== Proteins in extracellular vesicles and particles from mouse 67NR mammary carcinoma cells [1-255 of 510] ==

Extracellular vesicles and particles (EVPs) were collected from cultured 67NR cells and their protein content was profiled. 67NR is a mouse mammary carcinoma line from BALB/c mice that forms primary tumours but does not metastasize, unlike its sibling line 4T1. The study compares EVPs from metastatic and non-metastatic cells to understand how tumour-derived EVPs prepare the lung for metastasis.

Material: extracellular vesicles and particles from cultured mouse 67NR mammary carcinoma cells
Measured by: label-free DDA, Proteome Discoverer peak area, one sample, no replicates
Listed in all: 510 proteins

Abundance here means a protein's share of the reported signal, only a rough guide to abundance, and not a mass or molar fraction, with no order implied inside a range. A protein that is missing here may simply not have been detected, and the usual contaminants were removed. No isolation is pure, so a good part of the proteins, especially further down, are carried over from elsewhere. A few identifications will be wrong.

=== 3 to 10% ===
Htra1 – Serine protease HTRA1 [Q9R118]; usual location: cell membrane and secreted
Mfge8 – Lactadherin [P21956]; usual location: membrane and secreted

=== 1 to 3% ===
Actb – Actin, cytoplasmic 1 [P60710]; usual location: cytoplasm and cytoskeleton
Actg1 – Actin, cytoplasmic 2 [P63260]; usual location: cytoplasm and cytoskeleton
Cd63 – CD63 antigen [P41731]; usual location: cell membrane and lysosome
Cd9 – CD9 antigen [P40240]; usual location: cell membrane and membrane
Gapdh – Glyceraldehyde-3-phosphate dehydrogenase [P16858]; usual location: cytoplasm and cytosol
Gsn – Gelsolin [P13020]; usual location: cytoplasm and cytoskeleton
Hspa1a – Heat shock 70 kDa protein 1A [Q61696]; usual location: cytoplasm and nucleus
Hspa5 – Endoplasmic reticulum chaperone BiP [P20029]; usual location: endoplasmic reticulum and melanosome
Hspa8 – Heat shock cognate 71 kDa protein [P63017]; usual location: cytoplasm and melanosome
Sdcbp – MCG4375, isoform CRA_b [Q3TMX0]
Thbs1 – Thrombospondin-1 [P35441]; usual location: secreted and cell surface
Tspan4 – Tetraspanin-4 [D3Z0B7]
Tuba1a – Tubulin alpha-1A chain [P68369]; usual location: cytoplasm and cytoskeleton
Tuba4a – Tubulin alpha-4A chain [P68368]; usual location: cytoplasm and cytoskeleton
Tubb2a – Tubulin beta-2A chain [Q7TMM9]; usual location: cytoplasm and cytoskeleton
Tubb4a – Tubulin beta-4A chain [Q9D6F9]; usual location: cytoplasm and cytoskeleton
Tubb4b – Tubulin beta-4B chain [P68372]; usual location: cytoplasm and cytoskeleton
Tubb5 – Tubulin beta-5 chain [P99024]; usual location: cytoplasm and cytoskeleton
Ubb – Polyubiquitin-B [P0CG49]; usual location: cytoplasm and nucleus

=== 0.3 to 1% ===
Anxa2 – Annexin A2 [P07356]; usual location: secreted and extracellular space
Col6a1 – Collagen alpha-1(VI) chain [Q04857]; usual location: secreted and extracellular space
Eef1a1 – Elongation factor 1-alpha 1 [P10126]; usual location: cytoplasm and nucleus
Eef1a2 – Elongation factor 1-alpha 2 [P62631]; usual location: endoplasmic reticulum
Ehd3 – EH domain-containing protein 3 [Q9QXY6]; usual location: recycling endosome membrane and cell membrane
Eno1 – Alpha-enolase [P17182]; usual location: cytoplasm and cell membrane
Fn1 – Fibronectin [Q3UHL6]
Fth1 – Ferritin heavy chain [P09528]; usual location: cytoplasm and cytoplasmic vesicle
Fv4 – Retrovirus-related Env polyprotein from Fv-4 locus [P11370]
Galk1 – Galactokinase [Q9R0N0]
Gm5424 [J3QNG0]
H2ac21 – Histone H2A type 2-B [Q64522]; usual location: nucleus and chromosome
H2afj – Histone H2A [A0A0N4SV66]
H2az1 – Histone H2A.Z [P0C0S6]; usual location: nucleus and chromosome
H2bc7 – Histone H2B type 1-F/J/L [P10853]; usual location: nucleus and chromosome
H4c1 – Histone H4 [P62806]; usual location: nucleus and chromosome
Hist1h2al – Histone H2A [F8WIX8]
Hsp90aa1 – Heat shock protein HSP 90-alpha [P07901]; usual location: nucleus and cytoplasm
Hsp90ab1 – Heat shock protein HSP 90-beta [P11499]; usual location: cytoplasm and melanosome
Itgb1 – Integrin beta-1 [P09055]; usual location: cell membrane and cell projection
Pdcd6ip – Programmed cell death 6-interacting protein [Q9WU78]; usual location: cytoplasm and cytosol
Pfn1 – Profilin-1 [P62962]; usual location: cytoplasm and cytoskeleton
Pkm – Pyruvate kinase PKM [P52480]; usual location: cytoplasm and nucleus
Ppia – Peptidyl-prolyl cis-trans isomerase A [P17742]; usual location: cytoplasm and secreted
Rap1a – Ras-related protein Rap-1A [P62835]; usual location: cell membrane and cell junction
Rap1b – Ras-related protein Rap-1b [Q99JI6]; usual location: cell membrane and cytoplasm
Rps25 – Small ribosomal subunit protein eS25 [P62852]; usual location: cytoplasm
S100a4 – Protein S100-A4 [A0A0G2JGD2]
S100a6 – Protein S100-A6 [P14069]; usual location: nucleus and cytoplasm
Tln1 – Talin-1 [P26039]; usual location: cell projection and ruffle membrane
Ywhae – 14-3-3 protein epsilon [P62259]; usual location: nucleus and cytoplasm

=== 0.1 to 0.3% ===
Acly – ATP-citrate synthase [Q91V92]; usual location: cytoplasm and cytosol
Aco1 – Cytoplasmic aconitate hydratase [P28271]; usual location: cytoplasm and cytosol
Adam10 – Disintegrin and metalloproteinase domain-containing protein 10 [O35598]; usual location: cell membrane and Golgi
Adk – Adenosine kinase [P55264]; usual location: nucleus and cytoplasm
Akr1b1 – Aldo-keto reductase family 1 member B1 [P45376]; usual location: cytoplasm
Akr1b10 – MCG142264, isoform CRA_a [D3Z494]
Aldh1l1 – Cytosolic 10-formyltetrahydrofolate dehydrogenase [Q8R0Y6]; usual location: cytoplasm and cytosol
Aldh9a1 – 4-trimethylaminobutyraldehyde dehydrogenase [Q9JLJ2]; usual location: cytoplasm and cytosol
Anxa1 – Annexin A1 [P10107]; usual location: nucleus and cytoplasm
Anxa5 – Annexin A5 [P48036]
Arf3 – ADP-ribosylation factor 3 [P61205]; usual location: Golgi and cytoplasm
Atic – Bifunctional purine biosynthesis protein ATIC [Q9CWJ9]; usual location: cytoplasm and cytosol
C4b – Complement C4-B [P01029]; usual location: secreted and cell surface
Calm1 – Calmodulin [P62204]
Cd151 – CD151 antigen [O35566]; usual location: cell membrane
Cdc42 – Cell division control protein 42 homolog [P60766]; usual location: cell membrane and midbody
Cfl1 – Cofilin-1 [P18760]; usual location: nucleus and cytoplasm
Cfl2 – Cofilin-2 [P45591]; usual location: nucleus and cytoplasm
Chmp4b – Charged multivesicular body protein 4b [Q9D8B3]; usual location: cytoplasm and cytosol
Clic1 – Chloride intracellular channel protein 1 [Q9Z1Q5]; usual location: nucleus and cytoplasm
Cltc – Clathrin heavy chain 1 [Q68FD5]; usual location: cytoplasmic vesicle membrane and membrane
Dnaja1 – DnaJ homolog subfamily A member 1 [P63037]; usual location: membrane and cytoplasm
Dnaja2 – DnaJ homolog subfamily A member 2 [Q9QYJ0]; usual location: membrane
Dync1h1 – Cytoplasmic dynein 1 heavy chain 1 [Q9JHU4]; usual location: cytoplasm and cytoskeleton
Eef2 – Elongation factor 2 [P58252]; usual location: cytoplasm and nucleus
Ehd1 – EH domain-containing protein 1 [Q9WVK4]; usual location: recycling endosome membrane and early endosome membrane
Eno3 – Beta-enolase [P21550]; usual location: cytoplasm
Epha2 – Ephrin type-A receptor 2 [Q03145]; usual location: cell membrane and cell projection
Ext1 – Exostosin-1 [P97464]; usual location: Golgi and endoplasmic reticulum
Ezr – Ezrin [P26040]; usual location: apical cell membrane and cell projection
F10 – Coagulation factor X [O88947]; usual location: secreted
Fbln1 – Fibulin-1 [Q08879]; usual location: secreted and extracellular space
Fermt3 – Fermitin family homolog 3 [Q8K1B8]; usual location: cell projection and podosome
Flna – Filamin, alpha [B7FAV1]
Flot1 – Flotillin-1 [O08917]; usual location: cell membrane and endosome
Flot2 – Flotillin 2 [Q5SS83]
Ftl1 – Ferritin [Q9CPX4]
Gdi2 – Rab GDP dissociation inhibitor beta [Q61598]; usual location: cytoplasm and membrane
Gm10110 – Protein Gm10110 [D3Z5M2]
Gnai2 – Guanine nucleotide-binding protein G(i) subunit alpha-2 [P08752]; usual location: cytoplasm and cytoskeleton
Gnai3 – Guanine nucleotide-binding protein G(i) subunit alpha-3 [Q9DC51]; usual location: cytoplasm and cell membrane
Gnas – Guanine nucleotide-binding protein G(s) subunit alpha isoforms short [P63094]; usual location: cell membrane
Gnb1 – Guanine nucleotide-binding protein G(I)/G(S)/G(T) subunit beta-1 [P62874]
Gnb2 – Guanine nucleotide-binding protein G(I)/G(S)/G(T) subunit beta-2 [P62880]; usual location: cytoplasm and perinuclear region
H3-5 – Histone H3.3C [P02301]; usual location: nucleus and chromosome
H3c1 – Histone H3.1 [P68433]; usual location: nucleus and chromosome
H3c2 – Histone H3.2 [P84228]; usual location: nucleus and chromosome
Hsp90b1 – Endoplasmin [P08113]; usual location: endoplasmic reticulum and sarcoplasmic reticulum lumen
Hspg2 – Basement membrane-specific heparan sulfate proteoglycan core protein [E9PZ16]
Igsf8 – Immunoglobulin superfamily member 8 [Q8R366]; usual location: cell membrane
Ilk – Scaffold protein ILK [O55222]; usual location: cell junction and focal adhesion
Itga3 – Integrin alpha-3 [Q62470]; usual location: cell membrane and cell projection
Ldha – L-lactate dehydrogenase A chain [P06151]; usual location: cytoplasm
Lgals1 – Galectin-1 [P16045]; usual location: secreted and extracellular space
Mat1a – S-adenosylmethionine synthase isoform type-1 [Q91X83]
Msn – Moesin [P26041]; usual location: cell membrane and cytoplasm
Mvp – Major vault protein [Q9EQK5]; usual location: cytoplasm and nucleus
Pabpc1 – Polyadenylate-binding protein 1 [P29341]; usual location: cytoplasm and stress granule
Pgk1 – Phosphoglycerate kinase 1 [P09411]; usual location: cytoplasm and cytosol
Pgk2 – Phosphoglycerate kinase 2 [P09041]; usual location: cytoplasm
Ptgfrn – Prostaglandin F2 receptor negative regulator [Q9WV91]; usual location: endoplasmic reticulum and Golgi
Pygb – Glycogen phosphorylase, brain form [Q8CI94]
Pygl – Glycogen phosphorylase, liver form [Q9ET01]; usual location: cytoplasm and cytosol
Rab1 – Protein Rab1 [Q5SW88]
Rab10 – Ras-related protein Rab-10 [P61027]; usual location: cytoplasmic vesicle membrane and Golgi
Rab1b – Ras-related protein Rab-1B [Q9D1G1]; usual location: cytoplasm and membrane
Rab35 – Ras-related protein Rab-35 [Q6PHN9]; usual location: cell membrane and membrane
Rab8a – Ras-related protein Rab-8A [P55258]; usual location: cell membrane and Golgi
Rab8b – Ras-related protein Rab-8B [P61028]; usual location: cell membrane and cytoplasmic vesicle
Rac1 – Ras-related C3 botulinum toxin substrate 1 [P63001]; usual location: cell membrane and melanosome
Ran – GTP-binding nuclear protein Ran [P62827]; usual location: nucleus and cytoplasm
Rdx – Radixin [Q7TSG6]
Rhoa – Transforming protein RhoA [Q9QUI0]; usual location: cell membrane and cytoplasm
S100a11 – Protein S100-A11 [P50543]; usual location: cytoplasm and nucleus
Sh3gl1 – Endophilin-A2 [Q62419]; usual location: cytoplasm and early endosome membrane
Slc1a5 – Neutral amino acid transporter ASCT2 [Q9ESU7]
Tfrc – Transferrin receptor protein 1 [Q8C872]
Thbs2 – Thrombospondin-2 [Q03350]
Tpi1 – Triosephosphate isomerase [P17751]; usual location: cytoplasm
Trim47 – E3 ubiquitin-protein ligase TRIM47 [Q8C0E3]; usual location: cytoplasm and nucleus
Tsg101 – Tumor susceptibility gene 101 protein [Q61187]; usual location: cytoplasm and early endosome membrane
Tspan9 – Tetraspanin-9 [D3YXN7]
Vim – Vimentin [P20152]; usual location: cytoplasm and cytoskeleton
Wdr1 – WD repeat-containing protein 1 [O88342]; usual location: cytoplasm and cytoskeleton
Ywhab – 14-3-3 protein beta/alpha [Q9CQV8]; usual location: cytoplasm and melanosome
Ywhag – 14-3-3 protein gamma [P61982]; usual location: cytoplasm and cytosol
Ywhah – 14-3-3 protein eta [P68510]; usual location: cytoplasm
Ywhaq – 14-3-3 protein theta [P68254]; usual location: cytoplasm
Ywhaz – 14-3-3 protein zeta/delta [P63101]; usual location: cytoplasm and melanosome

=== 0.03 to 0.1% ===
Adsl – Adenylosuccinate lyase [P54822]
Agl – Protein Agl [F8VPN4]
Ahnak – Protein Ahnak [E9Q616]
Aldh8a1 – 2-aminomuconic semialdehyde dehydrogenase [Q8BH00]; usual location: cytoplasm
Aldoa – Fructose-bisphosphate aldolase A [P05064]; usual location: cytoplasm and myofibril
Angptl3 – Angiopoietin-related protein 3 [Q9R182]; usual location: secreted and cell projection
Anxa11 – Annexin A11 [P97384]; usual location: cytoplasm and melanosome
Anxa4 – Annexin A4 [P97429]; usual location: zymogen granule membrane
Anxa6 – Annexin A6 [P14824]; usual location: cytoplasm and melanosome
Anxa7 – Annexin A7 [Q07076]
Arf4 – ADP-ribosylation factor 4 [P61750]; usual location: Golgi and membrane
Arhgdia – Rho GDP-dissociation inhibitor 1 [Q99PT1]; usual location: cytoplasm
Atp1a1 – Sodium/potassium-transporting ATPase subunit alpha-1 [Q8VDN2]; usual location: cell membrane and basolateral cell membrane
B4gat1 – Beta-1,4-glucuronyltransferase 1 [Q8BWP8]; usual location: Golgi
Bsg – Basigin [J3QP71]
Capn5 – Calpain-5 [O08688]
Capza1 – F-actin-capping protein subunit alpha-1 [P47753]; usual location: cytoplasm and cytoskeleton
Cat – Catalase [P24270]; usual location: peroxisome
Cct2 – T-complex protein 1 subunit beta [P80314]; usual location: cytoplasm
Cct4 – T-complex protein 1 subunit delta [G5E839]
Cct6a – T-complex protein 1 subunit zeta [P80317]; usual location: cytoplasm
Cd44 – CD44 antigen [Q3U8S1]
Cd47 – Leukocyte surface antigen CD47 [Q61735]; usual location: cell membrane
Chmp1b1 – Charged multivesicular body protein 1B1 [Q99LU0]; usual location: cytoplasm and cytosol
Clic4 – Chloride intracellular channel protein 4 [Q9QYB1]; usual location: cytoplasm and cytoskeleton
Cndp2 – Cytosolic non-specific dipeptidase [Q9D1A2]; usual location: cytoplasm
Col15a1 – Collagen alpha-1(XV) chain [A2AJY2]
Col6a2 – Collagen alpha-2(VI) chain [Q02788]; usual location: secreted and extracellular space
Col6a3 – Protein Col6a3 [A0A087WS16]
Colec10 – Collectin-10 [Q8CF98]; usual location: secreted and Golgi
Coro1a – Coronin [G3UYK8]
Dcxr – Dicarbonyl L-xylulose reductase [A2AC16]
Dpp3 – Dipeptidyl peptidase 3 [Q99KK7]; usual location: cytoplasm and cytosol
Dpysl2 – Dihydropyrimidinase-related protein 2 [O08553]; usual location: cytoplasm and cytosol
Eef1g – Elongation factor 1-gamma [Q9D8N0]
Eif4a1 – Eukaryotic initiation factor 4A-I [P60843]; usual location: cytoplasm and perinuclear region
Eif4a2 – Eukaryotic initiation factor 4A-II [Q8BTU6]
Eif5a – Eukaryotic translation initiation factor 5A-1 [P63242]; usual location: cytoplasm and nucleus
Eml2 – Echinoderm microtubule-associated protein-like 2 [Q7TNG5]; usual location: cytoplasm and cytoskeleton
Ephx2 – Bifunctional epoxide hydrolase 2 [P34914]; usual location: cytoplasm and peroxisome
Esd – S-formylglutathione hydrolase [H3BK43]
Ext2 – Exostosin-2 [P70428]; usual location: Golgi and endoplasmic reticulum
Fasn – Fatty acid synthase [A0A0U1RNJ1]
Flnb – Filamin-B [Q80X90]; usual location: cytoplasm and cell cortex
Galm – Galactose mutarotase [Q8K157]; usual location: cytoplasm
Gja1 – Gap junction alpha-1 protein [P23242]; usual location: cell membrane and cell junction
Glo1 – Lactoylglutathione lyase [Q9CPU0]
Gm20390 – Nucleoside diphosphate kinase [E9PZF0]
Gm6665 – Uncharacterized protein [F6Y363]
Gna11 – Guanine nucleotide-binding protein subunit alpha-11 [P21278]; usual location: cell membrane and cytoplasm
Gnaq – Guanine nucleotide-binding protein G(q) subunit alpha [P21279]; usual location: cell membrane and Golgi
Gpc1 – Glypican-1 [Q9QZF2]; usual location: cell membrane and endosome
Gpc4 – Glypican-4 [P51655]; usual location: cell membrane and secreted
Gstm5 – Glutathione S-transferase Mu 5 [E9PVM7]
H1-2 – Histone H1.2 [P15864]; usual location: nucleus and chromosome
H1-5 – Histone H1.5 [P43276]; usual location: nucleus and chromosome
Hpd – 4-hydroxyphenylpyruvate dioxygenase [P49429]; usual location: cytoplasm and endoplasmic reticulum
Hras – GTPase HRas [Q61411]; usual location: cell membrane and Golgi
Ifitm3 – Interferon-induced transmembrane protein 3 [Q9CQW9]; usual location: cell membrane and late endosome membrane
Iqgap1 – Ras GTPase-activating-like protein IQGAP1 [Q9JKF1]; usual location: cell membrane and nucleus
Ist1 – IST1 homolog [Q9CX00]; usual location: cytoplasmic vesicle and cytoplasm
Lgals3 – Galectin-3 [P16110]; usual location: cytoplasm and nucleus
Lgals3bp – Galectin-3-binding protein [Q07797]; usual location: secreted and extracellular space
Lims1 – LIM and senescent cell antigen-like-containing domain protein 1 [Q99JW4]; usual location: cell junction and focal adhesion
Mapre2 – Microtubule-associated protein RP/EB family member 2 [D3YYK8]
Mat2a – S-adenosylmethionine synthase isoform type-2 [A0A0U1RNT6]
Mvb12a – Multivesicular body subunit 12A [Q78HU3]; usual location: cytoplasm and cytoskeleton
Mybpc3 – Myosin-binding protein C, cardiac-type [Q3TF37]
Myl6 – Myosin light polypeptide 6 [Q60605]
Myo1c – Unconventional myosin-Ic [Q9WTI7]; usual location: cytoplasm and nucleus
Nrp2 – Neuropilin-2 [O35375]; usual location: membrane
Parva – Alpha-parvin [Q3UF75]
Parvb – Beta-parvin [Q9ES46]; usual location: cell junction and focal adhesion
Pcbp1 – Poly(rC)-binding protein 1 [P60335]; usual location: nucleus and cytoplasm
Pcbp2 – Poly(rC)-binding protein 2 [Q61990]; usual location: nucleus and cytoplasm
Pdcd6 – Programmed cell death protein 6 [P12815]; usual location: endoplasmic reticulum and cytoplasmic vesicle
Pdia3 – Protein disulfide-isomerase A3 [P27773]; usual location: endoplasmic reticulum and melanosome
Pfkl – ATP-dependent 6-phosphofructokinase, liver type [P12382]; usual location: cytoplasm
Pfkp – 6-phosphofructokinase [Q8C605]
Pgd – 6-phosphogluconate dehydrogenase, decarboxylating [Q9DCD0]; usual location: cytoplasm
Pgm1 – Phosphoglucomutase-1 [Q9D0F9]; usual location: cytoplasm
Phgdh – D-3-phosphoglycerate dehydrogenase [Q61753]
Ppp1ca – Serine/threonine-protein phosphatase PP1-alpha catalytic subunit [P62137]; usual location: cytoplasm and nucleus
Ppp2r1a – Serine/threonine-protein phosphatase 2A 65 kDa regulatory subunit A alpha isoform [Q76MZ3]; usual location: cytoplasm and nucleus
Prdx6 – Peroxiredoxin-6 [O08709]; usual location: cytoplasm and lysosome
Psat1 – Phosphoserine aminotransferase [Q3U6K9]
Rab11b – Ras-related protein Rab-11B [P46638]; usual location: recycling endosome membrane and cytoplasmic vesicle
Rab14 – RAB14, member RAS oncogene family [A2AL34]
Rab5b – Ras-related protein Rab-5B [P61021]; usual location: cell membrane and early endosome membrane
Rab5c – Ras-related protein Rab-5C [P35278]; usual location: cell membrane and early endosome membrane
Rab6a – Ras-related protein Rab-6A [D3YV69]
Rab7a – Ras-related protein Rab-7a [P51150]; usual location: cytoplasmic vesicle and phagosome membrane
Rap2b – Ras-related protein Rap-2b [P61226]; usual location: recycling endosome membrane
Rnpep – Aminopeptidase B [E9PYF1]
Rpsa – Small ribosomal subunit protein uS2 [P14206]; usual location: cell membrane and cytoplasm
Rrm1 – Ribonucleoside-diphosphate reductase large subunit [P07742]; usual location: cytoplasm
S100a10 – Protein S100-A10 [P08207]
Sdc4 – Syndecan-4 [O35988]; usual location: membrane and secreted
Septin7 – Septin-7 [O55131]; usual location: cytoplasm and chromosome
Serpinh1 – Serpin H1 [P19324]; usual location: endoplasmic reticulum
Slc2a1 – Solute carrier family 2, facilitated glucose transporter member 1 [P17809]; usual location: cell membrane and photoreceptor inner segment
Slc3a2 – Amino acid transporter heavy chain SLC3A2 [P10852]; usual location: apical cell membrane and cell membrane
Slc44a1 – Choline transporter-like protein 1 [A2AMH3]
St13 – Hsc70-interacting protein [F8WJK8]
Stom – Stomatin [P54116]; usual location: cell membrane and cytoplasm
Tagln2 – Transgelin-2 [Q9WVA4]
Uba1 – Ubiquitin-like modifier-activating enzyme 1 [Q02053]; usual location: cytoplasm and mitochondrion
Ugdh – UDP-glucose 6-dehydrogenase [O70475]
Ugp2 – UTP--glucose-1-phosphate uridylyltransferase [Q91ZJ5]; usual location: cytoplasm
Vps28 – Vacuolar protein sorting-associated protein 28 homolog [Q9D1C8]; usual location: cell membrane and late endosome membrane
Vps37b – Vacuolar protein sorting-associated protein 37B [Q8R0J7]; usual location: late endosome membrane
Vps4a – Vacuolar protein sorting-associated protein 4A [Q8VEJ9]; usual location: late endosome membrane and midbody
Vps4b – Vacuolar protein sorting-associated protein 4B [P46467]; usual location: late endosome membrane
Xpnpep1 – Xaa-Pro aminopeptidase 1 [Q6P1B1]; usual location: cytoplasm and cytosol

Classic small-vesicle markers rank near the top, including lactadherin (Mfge8), syntenin (Sdcbp), the tetraspanins CD9, CD63 and Tspan4, and Alix (Pdcd6ip). The secreted serine protease HTRA1 and thrombospondin-1 are also prominent, alongside cytoskeletal proteins, chaperones and core histones.